## Ccdc6 (Coiled-coil domain-containing protein 6) in Mus musculus (entries 1 to 160 of 320)

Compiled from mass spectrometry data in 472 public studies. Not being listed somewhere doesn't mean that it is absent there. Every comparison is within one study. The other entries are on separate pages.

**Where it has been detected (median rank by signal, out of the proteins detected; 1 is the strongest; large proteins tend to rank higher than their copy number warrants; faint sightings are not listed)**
- late 2-cell embryo	no. 520 of 5200 (2 studies, 390 to 660)
- mini-oocytes	no. 630 of 6000 (1 study)
- spermatogonia	no. 640 of 5900 (2 studies, 460 to 820)
- 4-cell embryo	no. 360 of 1700 (4 studies, 280 to 420)
- 2-cell embryo	no. 370 of 1800 (2 studies, 340 to 400)
- 8-cell embryo	no. 420 of 1900 (4 studies, 280 to 500)
- germinal vesicle oocytes	no. 600 of 3800 (2 studies, 550 to 650)
- skin fibroblasts	no. 720 of 5400 (1 study)
- late 1-cell embryo	no. 740 of 5200 (2 studies, 440 to 1000)
- morula	no. 530 of 2400 (4 studies, 340 to 590)
- 1-cell embryo	no. 490 of 2000 (2 studies, 350 to 620)
- full-grown oocytes	no. 620 of 3200 (2 studies, 580 to 650)
- MII oocytes	no. 800 of 5200 (3 studies, 640 to 1700)
- oocytes	no. 590 of 2800 (6 studies, 81 to 2100)
- spermatocytes	no. 940 of 7000 (1 study)
- reticulocytes	no. 650 of 2000 (1 study)
- calvaria	no. 1000 of 4600 (1 study)
- podocytes	no. 1300 of 7400 (1 study)
- oocytes and preimplantation embryos	no. 860 of 2600 (1 study)
- cortical thymic epithelial cells	no. 910 of 2900 (1 study)
- embryo head	no. 1500 of 7400 (1 study)
- midbrain	no. 1300 of 5100 (1 study)
- C2C12 cells	no. 1500 of 6100 (2 studies)
- metaphase II oocytes	no. 770 of 1600 (1 study)
- quadriceps muscle	no. 1200 of 4200 (2 studies, 670 to 1800)
- tenocytes	no. 1500 of 6200 (1 study)
- ovary	no. 1600 of 6900 (2 studies, 320 to 2900)
- mammary tumor cells	no. 1000 of 2800 (2 studies, 990 to 1100)
- Hoxb8 progenitor cells	no. 1400 of 4800 (1 study)
- forebrain	no. 1800 of 7600 (1 study)
- pancreatic islets	no. 1700 of 7200 (4 studies, 1600 to 2100)
- fibroblasts	no. 1700 of 6400 (2 studies, 1400 to 1900)
- cardiac outflow tract	no. 1700 of 6200 (1 study)
- visceral adipose tissue	no. 1700 of 6300 (2 studies, 1000 to 2400)
- lymph node T cells	no. 1800 of 7000 (1 study)
- thalamus	no. 2100 of 8800 (1 study)
- frontal cortex	no. 1600 of 5400 (2 studies, 1200 to 2100)
- dentate gyrus granule cell layer	no. 1400 of 3700 (1 study)
- blastocyst	no. 1500 of 4300 (4 studies, 980 to 1700)
- pericytes	no. 1600 of 5000 (1 study)
- spinal cord	no. 1700 of 5300 (2 studies, 1400 to 2000)
- intestinal crypts	no. 1500 of 4100 (1 study)
- lung adenocarcinoma cells	no. 1700 of 5500 (1 study)
- intestine	no. 2100 of 7800 (2 studies, 1700 to 2400)
- hippocampal CA pyramidal cell layer	no. 1400 of 3800 (1 study)
- posterior presomitic mesoderm	no. 2000 of 7400 (1 study)
- sublingual gland	no. 1500 of 3900 (1 study)
- sciatic nerve	no. 2000 of 6700 (4 studies, 1400 to 2200)
- primary neurons	no. 2300 of 9200 (1 study)
- Ba/F3 cells	no. 1800 of 5300 (2 studies, 680 to 2800)
- spinal cord macrophages	no. 2200 of 8400 (1 study)
- renal proximal tubule cells	no. 1100 of 2000 (1 study)
- cortical projection neurons	no. 920 of 1400 (1 study)
- cultured microglia	no. 2100 of 7000 (1 study)
- glomeruli	no. 2400 of 9700 (1 study)
- embryonic cerebral cortex	no. 2000 of 6200 (2 studies, 1600 to 2300)
- cortical neurons (Mus musculus with West Nile virus)	no. 1700 of 4800 (1 study)
- large intestine	no. 2200 of 7300 (1 study)
- subcutaneous adipose tissue	no. 2000 of 6200 (2 studies, 1400 to 2600)
- neuroblastoma tumor	no. 2300 of 8200 (2 studies, 2000 to 2600)
- hippocampal neurons	no. 2200 of 7300 (2 studies, 1800 to 2600)
- neural progenitor cells	no. 1800 of 4600 (2 studies, 1600 to 1900)
- olfactory bulb	no. 1900 of 5200 (2 studies, 1700 to 2000)
- somites	no. 2300 of 7500 (1 study)
- cortical neurons	no. 1900 of 5500 (7 studies, 1100 to 2500)
- pancreatic cancer organoids	no. 1900 of 5100 (1 study)
- anterior presomitic mesoderm	no. 2300 of 7500 (1 study)
- LLC cells	no. 2000 of 5500 (1 study)
- embryo	no. 2000 of 5400 (2 studies, 1700 to 2200)
- Neuro-2a cells	no. 2200 of 6900 (3 studies, 1700 to 3100)
- brain	no. 2000 of 5500 (36 studies, middle half 1500 to 2700)
- blood progenitor cells	no. 2500 of 8300 (1 study)
- neural stem cells	no. 1700 of 4000 (3 studies, 1500 to 1700)
- Paneth cells (Mus musculus with Salmonella enterica)	no. 1900 of 4600 (1 study)
- hypothalamus	no. 2200 of 6200 (6 studies, 1200 to 2400)
- hippocampus	no. 1900 of 4800 (32 studies, middle half 1700 to 2300)
- nucleus accumbens	no. 2000 of 5400 (1 study)
- embryonic fibroblasts	no. 2200 of 6400 (20 studies, middle half 1800 to 2400)
- striatum	no. 2100 of 5700 (7 studies, 1300 to 2500)
- submandibular gland	no. 1700 of 3900 (1 study)
- dentate gyrus	no. 1900 of 4700 (1 study)
- pancreatic epithelial cells	no. 2000 of 5400 (1 study)
- NIH-3T3 cells	no. 2100 of 5700 (5 studies, 1400 to 2500)
- femur	no. 2200 of 6200 (1 study)
- blood myeloid cells	no. 2200 of 6000 (1 study)
- microglia	no. 2200 of 6300 (7 studies, 1900 to 3300)
- hepatoma cells	no. 2600 of 8600 (1 study)
- spinal cord stem cell cultures	no. 2000 of 4900 (1 study)
- colon epithelial cells	no. 2400 of 6800 (3 studies, 1700 to 2700)
- skeletal muscle	no. 1800 of 3800 (5 studies, 1400 to 3500)
- pancreatic cancer cells	no. 2400 of 7100 (1 study)
- cultured hippocampal neurons	no. 1900 of 4400 (1 study)
- iKras PDAC cells	no. 2100 of 5100 (1 study)
- muscle	no. 1700 of 3500 (1 study)
- MPC3 cells	no. 1500 of 2500 (1 study)
- lung fibroblasts	no. 2400 of 7100 (1 study)
- Paneth cells	no. 2000 of 4600 (1 study)
- primary myoblasts	no. 2300 of 6000 (1 study)
- bone marrow	no. 2600 of 7600 (2 studies, 2400 to 2800)
- cerebral cortex	no. 2400 of 6500 (10 studies, middle half 2100 to 2600)
- Th2 cells	no. 2600 of 7200 (2 studies, 2300 to 2800)
- astrocytes	no. 2500 of 6800 (2 studies, 2200 to 2800)
- gonadal adipose tissue	no. 2400 of 6400 (1 study)
- neocortex	no. 2200 of 5100 (1 study)
- stomach	no. 2700 of 7700 (3 studies, 2600 to 4000)
- AML12 cells	no. 2300 of 5600 (2 studies, 2100 to 2500)
- embryonic stem cells	no. 2200 of 5200 (21 studies, middle half 2000 to 2600)
- brainstem	no. 2200 of 5000 (2 studies, 2000 to 2400)
- mIMCD-3 cells	no. 2200 of 5100 (2 studies, 2200 to 2300)
- peripheral nerve	no. 1700 of 2900 (1 study)
- cortical cultures	no. 2100 of 4200 (1 study)
- forearm bone	no. 2600 of 6400 (1 study)
- glomerulus	no. 2500 of 6300 (3 studies, 2500 to 2800)
- lung tumor	no. 2300 of 5000 (2 studies, 1800 to 2700)
- activated CD4+ T cells	no. 2200 of 4600 (2 studies, 1700 to 2700)
- RAW264.7 cells	no. 2400 of 5700 (2 studies, 2400 to 2500)
- gastruloids	no. 2300 of 5000 (1 study)
- Pfa1 cells	no. 2100 of 4100 (1 study)
- CGR8 cells	no. 2500 of 6000 (1 study)
- dorsal root ganglion	no. 2900 of 7900 (3 studies, 2400 to 3400)
- skin	no. 2400 of 5400 (2 studies, 1700 to 3100)
- CD8+ T cells	no. 2700 of 6800 (12 studies, middle half 2600 to 3400)
- spleen	no. 2900 of 7800 (8 studies, middle half 2300 to 3300)
- pancreas	no. 2800 of 7400 (2 studies, 2200 to 3400)
- epididymal white adipose tissue	no. 2400 of 5500 (4 studies, 1600 to 2800)
- inhibitory forebrain neurons	no. 2000 of 3800 (1 study)
- hematopoietic progenitor cells	no. 2700 of 6600 (1 study)
- MIN6 cells	no. 3000 of 8300 (1 study)
- pelvis	no. 2600 of 6100 (1 study)
- prefrontal cortex	no. 2500 of 5600 (4 studies, 2200 to 2900)
- muscle stem cells	no. 2500 of 5900 (2 studies, 1900 to 3100)
- B16 cells	no. 2500 of 5600 (1 study)
- retina	no. 2700 of 6700 (4 studies, 710 to 3500)
- brown adipose tissue	no. 2600 of 6000 (3 studies, 1500 to 3300)
- cortical cultures (Mus musculus with Human alphaherpesvirus 1)	no. 2200 of 4100 (1 study)
- paw skin	no. 2800 of 6900 (2 studies, 2400 to 3300)
- preosteoclasts	no. 2500 of 5600 (1 study)
- CD4+ T cells	no. 2900 of 7100 (6 studies, 1100 to 4000)
- T cells	no. 2800 of 6800 (2 studies, 2800 to 2900)
- head	no. 2600 of 5800 (1 study)
- kidney tubules	no. 2700 of 6100 (2 studies)
- sperm	no. 2300 of 4600 (2 studies, 2200 to 2500)
- cortico-hippocampal neurons	no. 2100 of 3800 (1 study)
- B cells	no. 2900 of 6900 (3 studies, 1700 to 4500)
- bEnd.3 cells	no. 2600 of 5300 (2 studies, 2500 to 2600)
- testis	no. 3100 of 7800 (4 studies, 1800 to 4300)
- calvarial osteoblasts	no. 2400 of 4800 (1 study)
- cerebellum	no. 2700 of 6000 (7 studies, 1700 to 3200)
- bone marrow-derived dendritic cells	no. 2000 of 3200 (1 study)
- lung	no. 2700 of 6000 (16 studies, middle half 2100 to 3300)
- B16-F10 cells	no. 3000 of 7400 (1 study)
- cytotoxic T cells	no. 2900 of 6600 (5 studies, 2500 to 3400)
- Hepa 1-6 cells	no. 2800 of 6100 (2 studies, 2600 to 2900)
- retinal progenitor cells	no. 2500 of 4700 (1 study)
- thoracic aorta	no. 3200 of 7900 (1 study)
- aorta	no. 2500 of 4800 (1 study)
- LM3 cells	no. 2700 of 5800 (1 study)
- bone marrow-derived macrophages	no. 2800 of 6300 (6 studies, 1900 to 3400)
- hepatocytes	no. 3200 of 7600 (3 studies, 1500 to 5100)
- diaphragm	no. 2800 of 6100 (1 study)